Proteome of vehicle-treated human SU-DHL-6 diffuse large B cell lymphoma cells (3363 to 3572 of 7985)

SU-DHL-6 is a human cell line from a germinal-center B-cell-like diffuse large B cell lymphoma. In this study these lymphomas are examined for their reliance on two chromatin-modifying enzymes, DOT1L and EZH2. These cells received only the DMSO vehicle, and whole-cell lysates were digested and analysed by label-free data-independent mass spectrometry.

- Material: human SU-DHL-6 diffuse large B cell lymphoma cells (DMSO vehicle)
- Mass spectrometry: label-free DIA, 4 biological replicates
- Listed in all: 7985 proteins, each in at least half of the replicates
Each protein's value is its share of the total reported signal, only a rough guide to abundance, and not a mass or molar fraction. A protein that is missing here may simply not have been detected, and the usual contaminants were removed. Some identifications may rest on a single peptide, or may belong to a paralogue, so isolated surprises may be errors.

Large ribosomal subunit protein mL54 (MRPL54): 23 ppm; tRNA-splicing endonuclease subunit Sen2 (TSEN2): 23 ppm; DIS3-like exonuclease 1 (DIS3L): 23 ppm; Ubiquitin carboxyl-terminal hydrolase 24 (USP24): 23 ppm; Afadin (AFDN): 23 ppm; Ras-related protein Rab-33B (RAB33B): 23 ppm; Beta-enolase (ENO3): 23 ppm; ARF GTPase-activating protein GIT1 (GIT1): 23 ppm; Protein Wiz (WIZ): 23 ppm; Large ribosomal subunit protein bL28m (MRPL28): 23 ppm; Non-receptor tyrosine-protein kinase TYK2 (TYK2): 23 ppm; Protein diaphanous homolog 3 (DIAPH3): 23 ppm.
Armadillo repeat-containing protein 10 (ARMC10): 23 ppm; Thioredoxin-interacting protein (TXNIP): 23 ppm; Podocalyxin (PODXL): 23 ppm; Nuclear pore complex protein Nup88 (NUP88): 23 ppm; Plasma membrane calcium-transporting ATPase 1 (ATP2B1): 23 ppm; Protein FAM98B (FAM98B): 23 ppm; Bcl-2-like protein 13 (BCL2L13): 23 ppm; Queuine tRNA-ribosyltransferase catalytic subunit 1 (QTRT1): 23 ppm; Fanconi anemia group J protein (BRIP1): 23 ppm; ER membrane protein complex subunit 4 (EMC4): 23 ppm; E3 ubiquitin-protein ligase HECTD3 (HECTD3): 23 ppm; U3 small nucleolar ribonucleoprotein protein IMP3 (IMP3): 23 ppm.
UPF0489 protein C5orf22 (C5orf22): 23 ppm; Neurabin-2 (PPP1R9B): 23 ppm; Solute carrier family 12 member 2 (SLC12A2): 23 ppm; Chromatin assembly factor 1 subunit A (CHAF1A): 23 ppm; Chromodomain-helicase-DNA-binding protein 1-like (CHD1L): 23 ppm; RNA-binding protein 4B (RBM4B): 23 ppm; Small integral membrane protein 12 (SMIM12): 23 ppm; CDK5 regulatory subunit-associated protein 3 (CDK5RAP3): 23 ppm; Intercellular adhesion molecule 1 (ICAM1): 23 ppm; Iron-sulfur cluster assembly factor IBA57, mitochondrial (IBA57): 23 ppm; Band 4.1-like protein 1 (EPB41L1): 23 ppm; Oxysterol-binding protein-related protein 8 (OSBPL8): 23 ppm.
Protein ARK2N (ARK2N): 23 ppm; 26S proteasome complex subunit SEM1 (SEM1): 23 ppm; Tetratricopeptide repeat protein 27 (TTC27): 23 ppm; Tropomodulin-2 (TMOD2): 23 ppm; Segment polarity protein dishevelled homolog DVL-2 (DVL2): 23 ppm; ADP-ribosylhydrolase ARH3 (ADPRS): 23 ppm; Pleckstrin homology domain-containing family A member 2 (PLEKHA2): 23 ppm; STING ER exit protein (STEEP1): 23 ppm; Protein Njmu-R1 (C17orf75): 23 ppm; Dedicator of cytokinesis protein 11 (DOCK11): 23 ppm; Reactive oxygen species modulator 1 (ROMO1): 23 ppm; E3 ubiquitin-protein ligase TRIP12 (TRIP12): 23 ppm.
Rap guanine nucleotide exchange factor 1 (RAPGEF1): 23 ppm; Sister chromatid cohesion protein PDS5 homolog B (PDS5B): 23 ppm; Protein zwilch homolog (ZWILCH): 23 ppm; Poly(A) polymerase gamma (PAPOLG): 23 ppm; Beta-hexosaminidase subunit beta (HEXB): 23 ppm; Alpha-ketoglutarate-dependent dioxygenase FTO (FTO): 23 ppm; Tetraspanin-14 (TSPAN14): 23 ppm; Maleylacetoacetate isomerase (GSTZ1): 23 ppm; BSD domain-containing protein 1 (BSDC1): 23 ppm; Exportin-T (XPOT): 23 ppm; TBC1 domain family member 24 (TBC1D24): 23 ppm; REST corepressor 1 (RCOR1): 23 ppm.
Protein unc-13 homolog D (UNC13D): 23 ppm; Cleavage and polyadenylation specificity factor subunit 2 (CPSF2): 23 ppm; 45 kDa calcium-binding protein (SDF4): 22 ppm; Bifunctional coenzyme A synthase (COASY): 22 ppm; Girdin (CCDC88A): 22 ppm; LEM domain-containing protein 2 (LEMD2): 22 ppm; RNA exonuclease 4 (REXO4): 22 ppm; ATP-dependent RNA helicase DDX55 (DDX55): 22 ppm; Sorting nexin-15 (SNX15): 22 ppm; Tight junction protein 1 (TJP1): 22 ppm; Spindle and kinetochore-associated protein 3 (SKA3): 22 ppm; Zinc finger protein 281 (ZNF281): 22 ppm.
TRAF-type zinc finger domain-containing protein 1 (TRAFD1): 22 ppm; Sentrin-specific protease 3 (SENP3): 22 ppm; Golgi resident protein GCP60 (ACBD3): 22 ppm; Long-chain-fatty-acid--CoA ligase 4 (ACSL4): 22 ppm; Golgi phosphoprotein 3-like (GOLPH3L): 22 ppm; Exocyst complex component 3 (EXOC3): 22 ppm; Adhesion G protein-coupled receptor E5 (ADGRE5): 22 ppm; Origin recognition complex subunit 5 (ORC5): 22 ppm; Protein HGH1 homolog (HGH1): 22 ppm; HAUS augmin-like complex subunit 4 (HAUS4): 22 ppm; N-terminal kinase-like protein (SCYL1): 22 ppm; Nucleoredoxin (NXN): 22 ppm.
BAG family molecular chaperone regulator 1 (BAG1): 22 ppm; ADP-ribose glycohydrolase MACROD1 (MACROD1): 22 ppm; ATP-dependent RNA helicase DHX29 (DHX29): 22 ppm; Choline/ethanolaminephosphotransferase 1 (CEPT1): 22 ppm; TBC1 domain family member 4 (TBC1D4): 22 ppm; Histone acetyltransferase p300 (EP300): 22 ppm; Protein NipSnap homolog 2 (NIPSNAP2): 22 ppm; LYR motif-containing protein 2 (LYRM2): 22 ppm; Thioredoxin reductase 2, mitochondrial (TXNRD2): 22 ppm; Biorientation of chromosomes in cell division protein 1-like 1 (BOD1L1): 22 ppm; Ras GTPase-activating protein 3 (RASA3): 22 ppm; FUN14 domain-containing protein 1 (FUNDC1): 22 ppm.
Sterile alpha motif domain-containing protein 1 (SAMD1): 22 ppm; Deoxyhypusine synthase (DHPS): 22 ppm; Serine/threonine-protein kinase SMG1 (SMG1): 22 ppm; WD repeat-containing protein 75 (WDR75): 22 ppm; Serine--tRNA ligase, mitochondrial (SARS2): 22 ppm; Golgi integral membrane protein 4 (GOLIM4): 22 ppm; mRNA-capping enzyme (RNGTT): 22 ppm; Target of Myb1 membrane trafficking protein (TOM1): 22 ppm; tRNA wybutosine-synthesizing protein 3 homolog (TYW3): 22 ppm; Antiviral innate immune response effector IFIT1 (IFIT1): 22 ppm; U6 snRNA-associated Sm-like protein LSm1 (LSM1): 22 ppm; Trafficking protein particle complex subunit 11 (TRAPPC11): 22 ppm.
Probable helicase with zinc finger domain (HELZ): 22 ppm; Serine incorporator 3 (SERINC3): 22 ppm; MAU2 chromatid cohesion factor homolog (MAU2): 22 ppm; DNA-directed RNA polymerase II subunit RPB4 (POLR2D): 22 ppm; Histone lysine demethylase PHF8 (PHF8): 22 ppm; Transmembrane and coiled-coil domain protein 3 (TMCC3): 22 ppm; Geminin (GMNN): 22 ppm; Inhibitor of nuclear factor kappa-B kinase subunit alpha (CHUK): 22 ppm; Speckle targeted PIP5K1A-regulated poly(A) polymerase (TUT1): 22 ppm; RNA/RNP complex-1-interacting phosphatase (DUSP11): 22 ppm; Zinc finger protein 316 (ZNF316): 22 ppm; DNA-directed RNA polymerase III subunit RPC2 (POLR3B): 22 ppm.
BolA-like protein 3 (BOLA3): 22 ppm; [Pyruvate dehydrogenase [acetyl-transferring]]-phosphatase 1, mitochondrial (PDP1): 22 ppm; Selenocysteine-specific elongation factor (EEFSEC): 22 ppm; CAP-Gly domain-containing linker protein 2 (CLIP2): 22 ppm; KN motif and ankyrin repeat domain-containing protein 2 (KANK2): 22 ppm; MOB kinase activator 2 (MOB2): 22 ppm; 3-hydroxyisobutyrate dehydrogenase, mitochondrial (HIBADH): 22 ppm; Kynurenine--oxoglutarate transaminase 3 (KYAT3): 22 ppm; Lethal(2) giant larvae protein homolog 1 (LLGL1): 22 ppm; Short/branched chain specific acyl-CoA dehydrogenase, mitochondrial (ACADSB): 22 ppm; DNA mismatch repair protein Mlh1 (MLH1): 22 ppm; Small ribosomal subunit protein uS3m (MRPS24): 22 ppm.
NADH dehydrogenase [ubiquinone] 1 alpha subcomplex subunit 7 (NDUFA7): 22 ppm; Protein TASOR (TASOR): 21 ppm; Ribosomal RNA processing protein 36 homolog (RRP36): 21 ppm; Protein farnesyltransferase subunit beta (FNTB): 21 ppm; Magnesium-dependent phosphatase 1 (MDP1): 21 ppm; Ribosomal protein uL24-like (RPL26L1): 21 ppm; Alkyldihydroxyacetonephosphate synthase, peroxisomal (AGPS): 21 ppm; Testis-expressed protein 264 (TEX264): 21 ppm; General transcription factor 3C polypeptide 4 (GTF3C4): 21 ppm; Mitochondrial import inner membrane translocase subunit Tim29 (TIMM29): 21 ppm; SLAIN motif-containing protein 1 (SLAIN1): 21 ppm; Nondiscriminating glutamyl-tRNA synthetase EARS2, mitochondrial (EARS2): 21 ppm.
Inner nuclear membrane protein Man1 (LEMD3): 21 ppm; Ribonuclease P protein subunit p25-like protein (RPP25L): 21 ppm; NADH dehydrogenase [ubiquinone] 1 beta subcomplex subunit 6 (NDUFB6): 21 ppm; Polypeptide N-acetylgalactosaminyltransferase 1 (GALNT1): 21 ppm; Conserved oligomeric Golgi complex subunit 4 (COG4): 21 ppm; Trans-Golgi network integral membrane protein 2 (TGOLN2): 21 ppm; E3 ISG15--protein ligase HERC5 (HERC5): 21 ppm; TPR and ankyrin repeat-containing protein 1 (TRANK1): 21 ppm; Glutamyl-tRNA(Gln) amidotransferase subunit B, mitochondrial (GATB): 21 ppm; Chromodomain-helicase-DNA-binding protein 1 (CHD1): 21 ppm; DNA-directed RNA polymerase III subunit RPC1 (POLR3A): 21 ppm; Tyrosine-protein kinase Lck (LCK): 21 ppm.
Condensin-2 complex subunit D3 (NCAPD3): 21 ppm; Pleckstrin homology domain-containing family F member 1 (PLEKHF1): 21 ppm; Methylthioribulose-1-phosphate dehydratase (APIP): 21 ppm; ADP-ribose pyrophosphatase, mitochondrial (NUDT9): 21 ppm; NADPH-dependent diflavin oxidoreductase 1 (NDOR1): 21 ppm; Peroxisomal biogenesis factor 3 (PEX3): 21 ppm; Tumor necrosis factor receptor superfamily member 6 (FAS): 21 ppm; Rab GTPase-binding effector protein 1 (RABEP1): 21 ppm; Mth938 domain-containing protein (AAMDC): 21 ppm; PDZ and LIM domain protein 5 (PDLIM5): 21 ppm; Ragulator complex protein LAMTOR2 (LAMTOR2): 21 ppm; Cyclin-dependent kinase 5 (CDK5): 21 ppm.
Transcription initiation factor TFIID subunit 4 (TAF4): 21 ppm; Oligosaccharyltransferase complex subunit OSTC (OSTC): 21 ppm; Histone deacetylase 2 (HDAC2): 21 ppm; MAPK regulated corepressor interacting protein 2 (MCRIP2): 21 ppm; Cap-specific mRNA (nucleoside-2'-O-)-methyltransferase 1 (CMTR1): 21 ppm; SWI/SNF-related matrix-associated actin-dependent regulator of chromatin subfamily D member 1 (SMARCD1): 21 ppm; WD repeat-containing protein 70 (WDR70): 21 ppm; Zinc finger protein 428 (ZNF428): 21 ppm; Tryptophan--tRNA ligase, mitochondrial (WARS2): 21 ppm; EEF1A lysine methyltransferase 4 (EEF1AKMT4): 21 ppm; Protein LLP homolog (LLPH): 21 ppm; TGF-beta receptor type-2 (TGFBR2): 21 ppm.
Disheveled-associated activator of morphogenesis 1 (DAAM1): 21 ppm; Exocyst complex component 6 (EXOC6): 21 ppm; High mobility group protein 20A (HMG20A): 21 ppm; Histone-lysine N-methyltransferase 2D (KMT2D): 21 ppm; Rab-like protein 3 (RABL3): 21 ppm; Copper chaperone for superoxide dismutase (CCS): 21 ppm; Polyadenylate-binding protein-interacting protein 1 (PAIP1): 21 ppm; Potassium-transporting ATPase alpha chain 1 (ATP4A): 21 ppm; AT-rich interactive domain-containing protein 2 (ARID2): 21 ppm; Phosphatidylinositol-3-phosphate phosphatase MTMR1 (MTMR1): 21 ppm; Nuclear valosin-containing protein-like (NVL): 21 ppm; WD repeat domain-containing protein 83 (WDR83): 21 ppm.
Mitochondrial import receptor subunit TOM22 homolog (TOMM22): 21 ppm; Casein kinase I isoform epsilon (CSNK1E): 21 ppm; U3 small nucleolar RNA-associated protein 25 homolog (UTP25): 21 ppm; Adenosine 5'-monophosphoramidase HINT3 (HINT3): 21 ppm; Zinc finger protein 185 (ZNF185): 21 ppm; Protein LTV1 homolog (LTV1): 21 ppm; Phosphoacetylglucosamine mutase (PGM3): 21 ppm; Sorting nexin-17 (SNX17): 21 ppm; Protein unc-93 homolog B1 (UNC93B1): 21 ppm; Mediator of DNA damage checkpoint protein 1 (MDC1): 21 ppm; Alpha- and gamma-adaptin-binding protein p34 (AAGAB): 21 ppm; TSC22 domain family protein 4 (TSC22D4): 21 ppm.
Partitioning defective 3 homolog (PARD3): 21 ppm; Cyclin-dependent kinase 12 (CDK12): 21 ppm; Septin-1 (SEPTIN1): 21 ppm; Probable cysteine--tRNA ligase, mitochondrial (CARS2): 21 ppm; DNA excision repair protein ERCC-1 (ERCC1): 21 ppm; Protein C-mannosyl-transferase DPY19L1 (DPY19L1): 21 ppm.